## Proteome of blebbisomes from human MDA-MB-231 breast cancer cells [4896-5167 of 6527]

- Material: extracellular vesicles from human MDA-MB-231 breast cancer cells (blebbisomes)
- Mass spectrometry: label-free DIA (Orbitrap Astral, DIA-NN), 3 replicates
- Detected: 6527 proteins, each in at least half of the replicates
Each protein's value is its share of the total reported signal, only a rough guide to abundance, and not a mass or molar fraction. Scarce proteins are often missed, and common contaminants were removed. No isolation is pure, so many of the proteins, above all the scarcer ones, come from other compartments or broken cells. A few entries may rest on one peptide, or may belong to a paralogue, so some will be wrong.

- MORF4L2 — 8.8 ppm
- TBCEL — 8.8 ppm
- KIF1B — 8.8 ppm
- SLC35A5 — 8.8 ppm
- KCTD3 — 8.8 ppm
- COX17 — 8.7 ppm
- ARSB — 8.7 ppm
- USP13 — 8.7 ppm
- MPI — 8.7 ppm
- ADCY6 — 8.7 ppm
- AKAP13 — 8.7 ppm
- EXD2 — 8.7 ppm
- TRAF6 — 8.6 ppm
- MADD — 8.6 ppm
- CERT1 — 8.6 ppm
- ARID1A — 8.6 ppm
- AZGP1 — 8.6 ppm
- BCKDK — 8.6 ppm
- LRCH4 — 8.6 ppm
- PLCG2 — 8.6 ppm
- CPM — 8.6 ppm
- MTMR9 — 8.6 ppm
- GTF2A1 — 8.6 ppm
- TRIM5 — 8.6 ppm
- SPG11 — 8.6 ppm
- FBXO45 — 8.6 ppm
- RAD23A — 8.6 ppm
- NCBP2 — 8.6 ppm
- GOLGB1 — 8.6 ppm
- TBC1D10A — 8.6 ppm
- SLC25A21 — 8.6 ppm
- PGM2L1 — 8.6 ppm
- STRN4 — 8.5 ppm
- CCDC91 — 8.5 ppm
- DAB2 — 8.5 ppm
- TRIM21 — 8.5 ppm
- NAXD — 8.5 ppm
- OTUD7B — 8.5 ppm
- HLA-DPA1 — 8.5 ppm
- RIOX1 — 8.5 ppm
- TMEM168 — 8.5 ppm
- WDR41 — 8.5 ppm
- TMEM39B — 8.5 ppm
- ADAM19 — 8.4 ppm
- SLC25A39 — 8.4 ppm
- EXOSC8 — 8.4 ppm
- GALM — 8.4 ppm, seen in 2 of 3
- UBE2V2 — 8.4 ppm
- DEF6 — 8.4 ppm
- MLKL — 8.4 ppm
- SPRED2 — 8.4 ppm
- IBTK — 8.4 ppm
- POP1 — 8.4 ppm
- MRPL14 — 8.4 ppm
- EPB41L5 — 8.4 ppm
- XAGE1A — 8.4 ppm
- NIFK — 8.4 ppm
- CPA1 — 8.3 ppm
- DAZAP1 — 8.3 ppm
- KDM3B — 8.3 ppm
- TBC1D2B — 8.3 ppm
- MIA2 — 8.3 ppm
- CSPG4 — 8.3 ppm
- MAP3K4 — 8.3 ppm
- PRIM2 — 8.3 ppm
- EML3 — 8.3 ppm
- TAGLN — 8.3 ppm
- ITPK1 — 8.3 ppm
- LARP7 — 8.3 ppm
- AMACR — 8.2 ppm
- COG6 — 8.2 ppm
- TRAPPC9 — 8.2 ppm
- AKR1B10 — 8.2 ppm
- ABCD1 — 8.2 ppm
- ARHGEF18 — 8.2 ppm
- HELZ2 — 8.2 ppm
- ATF6 — 8.2 ppm
- SLC25A43 — 8.2 ppm
- CTNNAL1 — 8.2 ppm
- OTUD4 — 8.2 ppm
- WASHC2A — 8.2 ppm
- TMEM68 — 8.2 ppm
- AGAP1 — 8.2 ppm
- LPIN1 — 8.2 ppm
- SP140L — 8.2 ppm
- SLC35F3 — 8.2 ppm
- MTR — 8.2 ppm
- DYRK1A — 8.2 ppm
- TDP2 — 8.2 ppm
- SPANXD — 8.2 ppm
- FAM53C — 8.2 ppm
- NBN — 8.1 ppm
- QRICH1 — 8.1 ppm
- MFSD3 — 8.1 ppm
- AGO1 — 8.1 ppm
- DHX36 — 8.1 ppm
- PTGR3 — 8.1 ppm
- PIK3CA — 8.1 ppm
- MIOS — 8.1 ppm
- CBR4 — 8.1 ppm
- PMS2P11 — 8.1 ppm
- ACBD5 — 8.1 ppm
- HLCS — 8.1 ppm
- FBXW8 — 8.1 ppm
- PHAX — 8.1 ppm
- OLFML2A — 8.1 ppm
- LIG3 — 8.1 ppm
- PDRG1 — 8.1 ppm
- PRIM1 — 8.1 ppm
- DNASE1L1 — 8.1 ppm
- MKRN2 — 8.1 ppm
- PI4KB — 8.1 ppm
- WDR45B — 8 ppm
- PRPF31 — 8 ppm
- NAPRT — 8 ppm
- PDCD4 — 8 ppm
- GPX3 — 8 ppm
- MRPL32 — 8 ppm
- ANKIB1 — 8 ppm
- NADK — 8 ppm
- NLE1 — 8 ppm
- PARG — 8 ppm
- USP31 — 8 ppm, seen in 2 of 3
- RPL36A — 7.9 ppm
- RMND5A — 7.9 ppm
- PDCD11 — 7.9 ppm
- CTR9 — 7.9 ppm
- APBB1IP — 7.9 ppm
- GALNS — 7.9 ppm
- MAOB — 7.9 ppm
- HIF1AN — 7.9 ppm
- BTD — 7.9 ppm
- CHMP1B — 7.9 ppm
- CPSF7 — 7.9 ppm
- GGPS1 — 7.9 ppm
- SNX4 — 7.9 ppm
- TMEM39A — 7.9 ppm
- GDPD1 — 7.9 ppm
- GMPR — 7.9 ppm
- SRBD1 — 7.8 ppm
- SLC22A5 — 7.8 ppm
- SMARCB1 — 7.8 ppm
- NPM3 — 7.8 ppm
- EXOSC10 — 7.8 ppm
- SLC18B1 — 7.8 ppm
- CNOT6L — 7.8 ppm
- SBNO1 — 7.8 ppm
- NLRP2 — 7.8 ppm
- PAQR3 — 7.8 ppm
- PIKFYVE — 7.8 ppm
- TRIP6 — 7.8 ppm
- NQO1 — 7.8 ppm
- IMUP — 7.8 ppm
- CZIB — 7.8 ppm
- TRIM4 — 7.8 ppm
- PRPF38A — 7.8 ppm
- VIPAS39 — 7.8 ppm
- LDAH — 7.8 ppm
- MX1 — 7.8 ppm
- RABGAP1L — 7.8 ppm
- MAP4K5 — 7.8 ppm
- IKBKG — 7.8 ppm
- PRXL2B — 7.8 ppm
- CACUL1 — 7.8 ppm
- TMUB1 — 7.7 ppm
- DVL2 — 7.7 ppm
- UBE3B — 7.7 ppm
- GOLGA4 — 7.7 ppm
- CKS1B — 7.7 ppm
- YTHDC1 — 7.7 ppm
- TOR2A — 7.7 ppm
- MTMR4 — 7.7 ppm
- PIGH — 7.7 ppm
- TRAPPC8 — 7.7 ppm
- PEX6 — 7.7 ppm
- AKAP10 — 7.7 ppm
- DENND1A — 7.7 ppm
- BLTP3A — 7.7 ppm
- MED16 — 7.7 ppm
- TRIM3 — 7.7 ppm
- PPIL3 — 7.7 ppm
- TAF15 — 7.7 ppm, seen in 2 of 3
- TRIM33 — 7.6 ppm
- COL6A2 — 7.6 ppm
- MTMR6 — 7.6 ppm
- PNKP — 7.6 ppm
- MARCHF7 — 7.6 ppm
- DICER1 — 7.6 ppm
- IMMP2L — 7.6 ppm
- DLG3 — 7.6 ppm
- LZIC — 7.6 ppm
- ALPP — 7.6 ppm
- UBA5 — 7.6 ppm
- PPP1R2 — 7.6 ppm
- PTBP3 — 7.6 ppm
- DENND4C — 7.6 ppm
- EMD — 7.6 ppm
- SBF2 — 7.6 ppm
- MARF1 — 7.6 ppm
- ZYG11B — 7.6 ppm
- ARFGAP2 — 7.6 ppm
- TIMELESS — 7.5 ppm
- SGTB — 7.5 ppm
- PWP1 — 7.5 ppm
- S1PR1 — 7.5 ppm
- TJAP1 — 7.5 ppm
- DHX38 — 7.5 ppm
- PRPH — 7.5 ppm
- RNASEH2A — 7.5 ppm
- RFX1 — 7.5 ppm
- BTBD10 — 7.5 ppm
- GTF3C2 — 7.5 ppm
- IVNS1ABP — 7.5 ppm
- MAPKAP1 — 7.5 ppm
- DHDDS — 7.5 ppm
- MED14 — 7.5 ppm
- ICOSLG — 7.5 ppm
- DHRS13 — 7.4 ppm
- WDR18 — 7.4 ppm
- PPP4R3A — 7.4 ppm
- DDX56 — 7.4 ppm
- ASL — 7.4 ppm
- EFEMP1 — 7.4 ppm
- FBXO21 — 7.4 ppm
- RNMT — 7.4 ppm
- TRAPPC12 — 7.4 ppm
- NCAM2 — 7.4 ppm
- RPF1 — 7.4 ppm
- RPS24 — 7.4 ppm
- AVL9 — 7.4 ppm
- MBTPS1 — 7.4 ppm
- ORAI3 — 7.4 ppm
- INTS4 — 7.4 ppm
- CNOT2 — 7.4 ppm
- NDST2 — 7.4 ppm
- SDC3 — 7.3 ppm
- LHFPL2 — 7.3 ppm
- LRFN3 — 7.3 ppm
- CHLSN — 7.3 ppm
- MAP3K11 — 7.3 ppm
- TINAGL1 — 7.3 ppm
- SERPINB2 — 7.3 ppm
- ZNF511 — 7.3 ppm
- FAM241A — 7.3 ppm
- TMEM219 — 7.3 ppm
- MED17 — 7.3 ppm
- HMOX1 — 7.3 ppm
- S100A6 — 7.3 ppm
- DNAJC21 — 7.2 ppm
- USP11 — 7.2 ppm
- SOS1 — 7.2 ppm
- MICOS10 — 7.2 ppm
- BCAS2 — 7.2 ppm
- FNDC3A — 7.2 ppm
- AKAP17A — 7.2 ppm
- NSUN5 — 7.2 ppm
- B3GNT2 — 7.2 ppm
- SLC17A9 — 7.2 ppm
- XKR7 — 7.2 ppm
- APLF — 7.2 ppm
- METAP1D — 7.2 ppm
- SLC39A7 — 7.2 ppm
- DNAAF10 — 7.1 ppm
- MAP3K20 — 7.1 ppm
- B4GALT4 — 7.1 ppm
- RPP38 — 7.1 ppm
- DOCK10 — 7.1 ppm
- CREB1 — 7.1 ppm
- GNG7 — 7.1 ppm
- PPIL4 — 7.1 ppm
- PHF1 — 7.1 ppm
- ZNRD2 — 7.1 ppm